**MGAL_10B040864 (Nucleoside diphosphate kinase), Mytilus galloprovincialis [A0A8B6EKU7]**

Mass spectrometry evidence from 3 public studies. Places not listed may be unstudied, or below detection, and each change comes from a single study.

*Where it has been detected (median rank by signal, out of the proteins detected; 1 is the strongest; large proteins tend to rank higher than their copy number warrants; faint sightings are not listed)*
- oocytes [no. 270 of 2700 (1 study)]
- gill [no. 450 of 3600 (1 study)]
- hemocytes [no. 310 of 1100 (1 study)]